## Proteome response of MRSA USA300 JE2 to sub-inhibitory cefazolin [1-248 of 496]

Cefazolin is a first-generation cephalosporin that binds penicillin-binding proteins and blocks the cross-linking of peptidoglycan in the bacterial cell wall. MRSA resists β-lactams largely through PBP2a, encoded by mecA, which has low affinity for these drugs. Here USA300 JE2 was grown in brain heart infusion broth with cefazolin at half its minimal inhibitory concentration, or without drug, until OD600 0.5, and whole-cell proteomes were compared by label-free mass spectrometry.

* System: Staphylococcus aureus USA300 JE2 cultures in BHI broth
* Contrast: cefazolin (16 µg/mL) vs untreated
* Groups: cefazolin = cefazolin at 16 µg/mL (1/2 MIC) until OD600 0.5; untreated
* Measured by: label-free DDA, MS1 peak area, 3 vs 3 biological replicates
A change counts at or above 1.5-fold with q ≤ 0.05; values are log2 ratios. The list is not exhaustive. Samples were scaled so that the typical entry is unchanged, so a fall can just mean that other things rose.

Of 1252 proteins compared, 256 were higher and 240 lower in “cefazolin” than in “untreated”.

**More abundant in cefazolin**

| Gene | Description | Log2 ratio | q |
| --- | --- | --- | --- |
| SAUSA300_1606 | DUF4930 family protein | +4.8 | 0.0003 |
| SAUSA300_1536 | tRNA (N(6)-L-threonylcarbamoyladenosine(37)-C(2))-methylthiotransferase | +4.4 | 2e-05 |
| metE | 5-methyltetrahydropteroyltriglutamate--homocysteine methyltransferase | +4.3 | 0.0001 |
| serA | D-3-phosphoglycerate dehydrogenase | +4.2 | 6e-05 |
| gltD | Glutamate synthase, small subunit | +4.0 | 0.0003 |
| ureB | Urease subunit beta | +3.8 | 0.0005 |
| secA2 | Protein translocase subunit SecA 2 | +3.8 | 6e-05 |
| SAUSA300_0693 | Putative lipoprotein | +3.8 | 0.0001 |
| betB | Glycine betaine aldehyde dehydrogenase | +3.8 | 0.002 |
| sraP | Serine-rich adhesin for platelets | +3.7 | 0.0001 |
| SAUSA300_0360 | Cys/Met metabolism PLP-dependent enzyme | +3.6 | 0.001 |
| SAUSA300_2005 | tRNA threonylcarbamoyladenosine biosynthesis protein TsaE | +3.6 | 0.04 |
| SAUSA300_1899 | Isochorismatase-like domain-containing protein | +3.5 | 5e-05 |
| SAUSA300_2585 | Accessory secretory protein Asp3 | +3.4 | 6e-05 |
| SAUSA300_2053 | YwpF protein | +3.3 | 0.007 |
| ureA | Urease subunit gamma | +3.3 | 0.002 |
| purH | Bifunctional purine biosynthesis protein PurH | +3.0 | 0.004 |
| essB | Type VII secretion system protein EssB | +2.9 | 4e-05 |
| SAUSA300_2445 | Transcriptional regulator, MerR family | +2.9 | 0.01 |
| SAUSA300_2447 | DUF2188 domain-containing protein | +2.9 | 0.002 |
| sepF | Cell division protein SepF | +2.9 | 1e-05 |
| ureC | Urease subunit alpha | +2.9 | 0.0008 |
| SAUSA300_0859 | NADH-dependent flavin oxidoreductase | +2.8 | 0.003 |
| oppA | Oligopeptide ABC transporter, substrate-binding protein | +2.8 | 0.0001 |
| SAUSA300_2086 | Uncharacterized protein | +2.7 | 0.0003 |
| asd | Aspartate-semialdehyde dehydrogenase | +2.6 | 4e-05 |
| SAUSA300_2106 | Putative transcriptional regulator | +2.6 | 0.002 |
| SAUSA300_1052 | Fibrinogen-binding protein | +2.5 | 0.0001 |
| SAUSA300_1359 | Polyprenyl synthetase | +2.4 | 0.01 |
| mutY | Adenine DNA glycosylase | +2.4 | 0.0005 |
| metN2 | Methionine import ATP-binding protein MetN 2 | +2.4 | 0.0002 |
| SAUSA300_1728 | Oxidoreductase, aldo/keto reductase family | +2.3 | 0.0001 |
| SAUSA300_0740 | HD domain-containing protein | +2.2 | 0.002 |
| glpF | Glycerol uptake facilitator | +2.2 | 0.003 |
| SAUSA300_0422 | Uncharacterized protein | +2.2 | 0.002 |
| mutL | DNA mismatch repair protein MutL | +2.2 | 0.02 |
| sdrE | Serine-aspartate repeat-containing protein E | +2.2 | 0.004 |
| saeS | Histidine protein kinase SaeS | +2.2 | 0.0003 |
| SAUSA300_1867 | Cell wall-active antibiotics response LiaF-like C-terminal domain-containing protein | +2.1 | 0.002 |
| SAUSA300_0443 | YibE/F-like protein | +2.1 | 0.005 |
| SAUSA300_0358 | Putative 5-methyltetrahydrofolate--homocysteine methyltransferase | +2.1 | 0.004 |
| aldA2 | Aldehyde dehydrogenase | +2.1 | 0.0001 |
| oppF | Oligopeptide ABC transporter, ATP-binding protein | +2.1 | 0.0009 |
| SAUSA300_2384 | Putative Na+/H+ antiporter | +2.1 | 0.002 |
| agrA | Accessory gene regulator protein A | +2.0 | 0.0005 |
| SAUSA300_0420 | Cytosolic protein | +2.0 | 0.0003 |
| spsA | Signal peptidase I | +2.0 | 0.004 |
| SAUSA300_2168 | AAA+ ATPase domain-containing protein | +2.0 | 0.001 |
| saeR | Response regulator SaeR | +1.9 | 0.002 |
| SAUSA300_2378 | Uncharacterized protein | +1.9 | 0.0009 |
| addB | ATP-dependent helicase/deoxyribonuclease subunit B | +1.9 | 0.0002 |
| SAUSA300_0579 | Uncharacterized protein | +1.9 | 0.003 |
| SAUSA300_2269 | Uncharacterized protein | +1.9 | 0.01 |
| SAUSA300_1667 | Putative glycerophosphoryl diester phosphodiesterase | +1.9 | 0.007 |
| mfd | Transcription-repair-coupling factor | +1.8 | 0.0005 |
| rumA | RNA methyltransferase, TrmA family | +1.8 | 0.003 |
| tag | DNA-3-methyladenine glycosidase | +1.8 | 0.0003 |
| SAUSA300_1723 | Staphylococcal protein | +1.7 | 0.001 |
| SAUSA300_1975 | Uncharacterized leukocidin-like protein 2 | +1.7 | 0.002 |
| SAUSA300_1090 | Pseudouridine synthase | +1.7 | 0.001 |
| oppD | Oligopeptide ABC transporter, ATP-binding protein | +1.7 | 0.0005 |
| esxB | Type VII secretion system extracellular protein B | +1.7 | 0.003 |
| opuCd | Glycine betaine/carnitine/choline transport system permease | +1.7 | 0.03 |
| SAUSA300_0907 | GTP pyrophosphokinase | +1.6 | 0.0003 |
| SAUSA300_1584 | ATPase, AAA family | +1.6 | 0.0008 |
| SAUSA300_1440 | Lipoprotein | +1.6 | 0.004 |
| betA | Oxygen-dependent choline dehydrogenase | +1.6 | 0.004 |
| SAUSA300_1020 | Glycerophosphoryl diester phosphodiesterase family protein | +1.6 | 0.001 |
| clfA | Clumping factor A | +1.5 | 0.008 |
| mgt | Monofunctional glycosyltransferase | +1.5 | 0.002 |
| proC | Pyrroline-5-carboxylate reductase | +1.5 | 0.0002 |
| SAUSA300_0303 | Putative lipoprotein | +1.5 | 0.002 |
| SAUSA300_2422 | Uncharacterized oxidoreductase SAUSA300_2422 | +1.5 | 0.002 |
| opuCa | Quaternary amine transport ATP-binding protein | +1.5 | 0.0003 |
| SAUSA300_2587 | Accessory secretory protein Asp1 | +1.5 | 0.002 |
| vraR | DNA-binding response regulator | +1.5 | 0.001 |
| SAUSA300_1231 | Gamma-aminobutyrate permease | +1.5 | 0.009 |
| SAUSA300_1180 | Phage protein | +1.5 | 0.005 |
| SAUSA300_2087 | Peptidase M20 domain-containing protein 2 | +1.5 | 0.0005 |
| SAUSA300_1987 | Hydrolase, carbon-nitrogen family | +1.5 | 0.003 |
| SAUSA300_0540 | HAD-superfamily hydrolase, subfamily IA, variant 1 | +1.5 | 0.005 |
| miaB | tRNA-2-methylthio-N(6)-dimethylallyladenosine synthase | +1.4 | 0.0001 |
| gltB | Glutamate synthase, large subunit | +1.4 | 0.0003 |
| vraS | Sensor protein VraS | +1.4 | 0.001 |
| SAUSA300_2418 | Carboxymuconolactone decarboxylase-like domain-containing protein | +1.4 | 0.001 |
| SAUSA300_0706 | Putative osmoprotectant ABC transporter, ATP-binding protein | +1.4 | 0.009 |
| recQ | ATP-dependent DNA helicase RecQ | +1.4 | 0.002 |
| SAUSA300_0289 | TIGR01741 family protein | +1.4 | 0.001 |
| SAUSA300_2271 | Phosphosugar-binding transcriptional regulator | +1.4 | 0.03 |
| SAUSA300_2574 | Low-complexity protein | +1.4 | 0.003 |
| SAUSA300_0419 | Uncharacterized lipoprotein SAUSA300_0419 | +1.3 | 0.0008 |
| addA | ATP-dependent helicase/nuclease subunit A | +1.3 | 0.0004 |
| SAUSA300_1706 | Radical SAM core domain-containing protein | +1.3 | 0.006 |
| SAUSA300_1254 | Putative membrane protein | +1.3 | 0.002 |
| SAUSA300_0825 | Probable nitronate monooxygenase | +1.3 | 0.04 |
| SAUSA300_0283 | Type VII secretion system protein EssC | +1.3 | 0.0002 |
| ureE | Urease accessory protein UreE | +1.3 | 0.01 |
| SAUSA300_1018 | SCP-like extracellular protein | +1.3 | 0.001 |
| SAUSA300_0022 | YycH protein | +1.3 | 0.02 |
| SAUSA300_2159 | Aldo/keto reductase family protein | +1.3 | 0.004 |
| SAUSA300_1450 | Oxidoreductase, aldo/keto reductase family | +1.2 | 0.001 |
| sbcC | Nuclease SbcCD subunit C | +1.2 | 0.001 |
| ctpA | Probable CtpA-like serine protease | +1.2 | 0.0009 |
| rbsK | Ribokinase | +1.2 | 0.003 |
| queH | Epoxyqueuosine reductase QueH | +1.2 | 0.03 |
| katA | Catalase | +1.2 | 0.001 |
| SAUSA300_2260 | Inositol monophosphatase family protein | +1.2 | 0.004 |
| SAUSA300_1674 | Serine protease HtrA-like | +1.2 | 0.0005 |
| hisC | Histidinol-phosphate aminotransferase | +1.2 | 0.003 |
| SAUSA300_0943 | Acetyltransferase, GNAT family family | +1.2 | 0.002 |
| polC | DNA polymerase III PolC-type | +1.2 | 0.0007 |
| SAUSA300_0630 | ABC transporter, ATP-binding protein | +1.2 | 0.001 |
| SAUSA300_0375 | phosphoglycerate mutase (2,3-diphosphoglycerate-dependent) | +1.2 | 0.006 |
| SAUSA300_1729 | NERD domain-containing protein | +1.2 | 0.003 |
| pepF | Oligopeptidase F | +1.2 | 0.0005 |
| efb | Fibrinogen-binding protein | +1.2 | 0.007 |
| mraZ | Transcriptional regulator MraZ | +1.2 | 0.0003 |
| SAUSA300_1004 | Uncharacterized protein | +1.2 | 0.0005 |
| phoH | PhoH-like protein | +1.2 | 0.0005 |

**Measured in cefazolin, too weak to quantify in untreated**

| Symbol | Protein name | Replicates detected |
| --- | --- | --- |
| SAUSA300_1974 | Uncharacterized leukocidin-like protein 1 | 3/3 |
| SAUSA300_0226 | enoyl-CoA hydratase | 3/3 |
| essD | Type VII secretion system protein EssD | 3/3 |
| dapA | 4-hydroxy-tetrahydrodipicolinate synthase | 3/3 |
| ilvD | Dihydroxy-acid dehydratase | 3/3 |
| fnbA | Fibronectin-binding protein A | 3/3 |
| SAUSA300_0181 | Putative long chain fatty acid-CoA ligase VraA | 3/3 |
| ilvA | L-threonine dehydratase biosynthetic IlvA | 3/3 |
| SAUSA300_0580 | DUF443 domain-containing protein | 3/3 |
| SAUSA300_2617 | Putative cobalt ABC transporter, ATP-binding protein | 3/3 |

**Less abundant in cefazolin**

| Gene | Protein | Log2 ratio | q |
| --- | --- | --- | --- |
| seq | Staphylococcal enterotoxin Q | -5.4 | 0.001 |
| SAUSA300_2361 | Metal homeostasis protein | -5.3 | 5e-05 |
| arcC1 | Carbamate kinase 1 | -4.4 | 1e-05 |
| copZ | Copper chaperone CopZ | -4.3 | 0.0007 |
| dps | General stress protein 20U | -4.1 | 0.04 |
| SAUSA300_0938 | Phage protein | -3.9 | 0.001 |
| SAUSA300_0542 | Deoxynucleoside kinase family protein | -3.9 | 4e-05 |
| ald1 | Alanine dehydrogenase 1 | -3.2 | 1e-05 |
| argF | Ornithine carbamoyltransferase | -3.1 | 1e-05 |
| thrS | Threonine--tRNA ligase | -3.0 | 1e-05 |
| sek | Staphylococcal enterotoxin K | -3.0 | 0.0008 |
| SAUSA300_1736 | Putative membrane protein insertion efficiency factor | -2.8 | 0.0007 |
| pflA | Pyruvate formate-lyase-activating enzyme | -2.6 | 0.001 |
| SAUSA300_2620 | UPF0312 protein SAUSA300_2620 | -2.5 | 0.005 |
| tdcB | L-threonine dehydratase catabolic TdcB | -2.4 | 1e-05 |
| holB | DNA polymerase III subunit delta' | -2.3 | 0.0004 |
| SAUSA300_2132 | UPF0457 protein SAUSA300_2132 | -2.3 | 0.003 |
| sdrD | Serine-aspartate repeat-containing protein D | -2.2 | 0.0006 |
| mnmE | tRNA modification GTPase MnmE | -2.2 | 0.0002 |
| clpB | Chaperone protein ClpB | -2.2 | 0.0009 |
| pdxS | Pyridoxal 5'-phosphate synthase subunit PdxS | -2.2 | 0.0001 |
| opp-1A | Oligopeptide permease, peptide-binding protein | -2.2 | 0.0003 |
| pdxT | Pyridoxal 5'-phosphate synthase subunit PdxT | -2.2 | 0.0002 |
| SAUSA300_2133 | Transporter gate domain protein | -2.2 | 0.02 |
| SAUSA300_1334 | Putative membrane protein | -2.1 | 0.002 |
| SAUSA300_0814 | Abi family protein | -2.1 | 0.0007 |
| pflB | Formate acetyltransferase | -2.0 | 0.0004 |
| SAUSA300_1656 | Putative universal stress protein SAUSA300_1656 | -2.0 | 0.0008 |
| SAUSA300_0129 | Diacetyl reductase [(S)-acetoin forming] | -2.0 | 0.0005 |
| uppP | Undecaprenyl-diphosphatase | -1.9 | 0.005 |
| SAUSA300_0385 | General stress protein 17M-like domain-containing protein | -1.9 | 0.004 |
| SAUSA300_0816 | UPF0337 protein SAUSA300_0816 | -1.8 | 0.01 |
| hpf | Ribosome hibernation promotion factor | -1.8 | 0.0008 |
| ald2 | Alanine dehydrogenase 2 | -1.8 | 0.004 |
| SAUSA300_2453 | ABC transporter, ATP-binding protein | -1.7 | 0.006 |
| glpQ | Glycerophosphoryl diester phosphodiesterase | -1.5 | 0.0008 |
| SAUSA300_1333 | Dynamin N-terminal domain-containing protein | -1.5 | 0.001 |
| SAUSA300_1669 | Aminotransferase, class V | -1.5 | 0.002 |
| SAUSA300_0916 | Putative phosphoesterase SAUSA300_0916 | -1.5 | 0.0005 |
| lysP | Lysine-specific permease | -1.5 | 0.0009 |
| SAUSA300_0172 | Uncharacterized protein | -1.5 | 0.02 |
| SAUSA300_0620 | ABC transporter ATP-binding protein | -1.5 | 0.03 |
| SAUSA300_1581 | Uncharacterized protein | -1.4 | 0.01 |
| rpsN | Small ribosomal subunit protein uS14A | -1.4 | 0.0009 |
| cspA | Cold shock protein CspA | -1.4 | 0.02 |
| ctsR | Transcriptional regulator CtsR | -1.4 | 0.003 |
| SAUSA300_0307 | 5'-nucleotidase, lipoprotein e(P4) family | -1.4 | 0.001 |
| treP | PTS system, trehalose-specific IIBC component | -1.4 | 0.0005 |
| SAUSA300_0067 | Universal stress protein family | -1.4 | 0.02 |
| rplJ | Large ribosomal subunit protein uL10 | -1.4 | 0.0008 |
| dnaK | Chaperone protein DnaK | -1.3 | 0.005 |
| SAUSA300_2272 | Activator of Hsp90 ATPase homologue 1-like C-terminal domain-containing protein | -1.3 | 0.006 |
| rpsF | Small ribosomal subunit protein bS6 | -1.3 | 0.0005 |
| fruA | Fructose specific permease | -1.3 | 0.001 |
| SAUSA300_0812 | Phage capsid protein | -1.3 | 0.005 |
| rplL | Large ribosomal subunit protein bL12 | -1.3 | 0.002 |
| SAUSA300_0025 | 5'-nucleotidase family protein | -1.3 | 0.02 |
| fruB | Tagatose-6-phosphate kinase | -1.3 | 0.004 |
| rplK | Large ribosomal subunit protein uL11 | -1.3 | 0.0007 |
| ltaS | Lipoteichoic acid synthase | -1.3 | 0.009 |
| spoVG | Putative septation protein SpoVG | -1.3 | 0.0005 |
| rplX | Large ribosomal subunit protein uL24 | -1.2 | 0.003 |
| queC | 7-cyano-7-deazaguanine synthase | -1.2 | 0.007 |
| rpmJ | Large ribosomal subunit protein bL36 | -1.2 | 0.04 |
| SAUSA300_0721 | Transferrin receptor | -1.2 | 0.002 |
| rsfS | Ribosomal silencing factor RsfS | -1.2 | 0.008 |
| apt | Adenine phosphoribosyltransferase | -1.2 | 0.001 |
| ureD | Urease accessory protein UreD | -1.2 | 0.0006 |
| ldh2 | L-lactate dehydrogenase 2 | -1.2 | 0.0003 |
| qoxC | Probable quinol oxidase subunit 3 | -1.2 | 0.01 |
| dnaJ | Chaperone protein DnaJ | -1.2 | 0.02 |
| rocF | Arginase | -1.2 | 0.04 |
| SAUSA300_0659 | Sugar efflux transporter | -1.2 | 0.004 |
| rplR | Large ribosomal subunit protein uL18 | -1.1 | 0.001 |
| SAUSA300_1970 | Putative exonuclease | -1.1 | 0.0005 |
| trxA | Thioredoxin | -1.1 | 0.04 |
| rplQ | Large ribosomal subunit protein bL17 | -1.1 | 0.002 |
| SAUSA300_0666 | Cytokinin riboside 5'-monophosphate phosphoribohydrolase | -1.1 | 0.0003 |
| rplF | Large ribosomal subunit protein uL6 | -1.1 | 0.001 |
| rplA | Large ribosomal subunit protein uL1 | -1.1 | 0.002 |
| rplE | Large ribosomal subunit protein uL5 | -1.1 | 0.003 |
| SAUSA300_0677 | Putative deoxyribodipyrimidine photolyase | -1.1 | 0.003 |
| rpmD | Large ribosomal subunit protein uL30 | -1.1 | 0.002 |
| rsmG | Ribosomal RNA small subunit methyltransferase G | -1.1 | 0.002 |
| rplN | Large ribosomal subunit protein uL14 | -1.1 | 0.002 |
| SAUSA300_2543 | Signal transduction protein TRAP | -1.1 | 0.01 |
| guaC | GMP reductase | -1.1 | 0.001 |
| rplO | Large ribosomal subunit protein uL15 | -1.1 | 0.002 |
| moaE | Molybdopterin synthase catalytic subunit | -1.1 | 0.02 |
| SAUSA300_0474 | Putative endoribonuclease L-PSP | -1.1 | 0.002 |
| pdp | Pyrimidine-nucleoside phosphorylase | -1.1 | 0.0008 |
| SAUSA300_0632 | Uncharacterized protein | -1.1 | 0.0009 |
| rpmE2 | Large ribosomal subunit protein bL31B | -1.1 | 0.0002 |
| rplC | Large ribosomal subunit protein uL3 | -1.1 | 0.002 |
| atpE | ATP synthase subunit c | -1.1 | 0.0009 |
| SAUSA300_0482 | Polysaccharide biosynthesis protein | -1.1 | 0.003 |
| ureG | Urease accessory protein UreG | -1.0 | 0.0008 |
| SAUSA300_1552 | bis(5'-nucleosyl)-tetraphosphatase (symmetrical) | -1.0 | 0.0009 |
| rplW | Large ribosomal subunit protein uL23 | -1.0 | 0.003 |
| glcB | PTS system glucoside-specific EIICBA component | -1.0 | 0.001 |
| rpsP | Small ribosomal subunit protein bS16 | -1.0 | 0.0009 |
| gntP | Gluconate permease | -1.0 | 0.008 |
| SAUSA300_1456 | Alpha-amylase | -1.0 | 0.0008 |
| SAUSA300_1303 | YozC | -1.0 | 0.02 |
| pyrE | Orotate phosphoribosyltransferase | -1.0 | 0.004 |
| SAUSA300_1631 | Replication initiation and membrane attachment protein | -1.0 | 0.02 |
| SAUSA300_1069 | Noncanonical pyrimidine nucleotidase, YjjG family | -1.0 | 0.02 |
| rplU | Large ribosomal subunit protein bL21 | -1.0 | 0.002 |
| queA | S-adenosylmethionine:tRNA ribosyltransferase-isomerase | -1.0 | 0.002 |
| rplD | Large ribosomal subunit protein uL4 | -1.0 | 0.002 |
| rpsS | Small ribosomal subunit protein uS19 | -1.0 | 0.004 |
| SAUSA300_1342 | YpoC-like domain-containing protein | -1.0 | 0.007 |
| SAUSA300_0089 | tRNA-dihydrouridine synthase | -1.0 | 0.005 |
| rpmB | Large ribosomal subunit protein bL28 | -1.0 | 0.0003 |
| arcC3 | Carbamate kinase 3 | -1.0 | 0.004 |
| rpsH | Small ribosomal subunit protein uS8 | -1.0 | 0.002 |
| rpmC | Large ribosomal subunit protein uL29 | -1.0 | 0.001 |
| prfC | Peptide chain release factor 3 | -1.0 | 0.0009 |
| rpsJ | Small ribosomal subunit protein uS10 | -1.0 | 0.002 |

Many amino acid biosynthesis enzymes are higher with cefazolin, including SerA, MetE, Asd, DapA, IlvD and IlvA, along with all three urease subunits, while ribosomal proteins as a class tend to be lower. Together these suggest a stringent-response-like shift. Ornithine carbamoyltransferase ArgF, carbamate kinase ArcC1 and the enterotoxins SEQ and SEK are among the proteins most reduced, and a large fraction of the proteome changes at this half-inhibitory dose.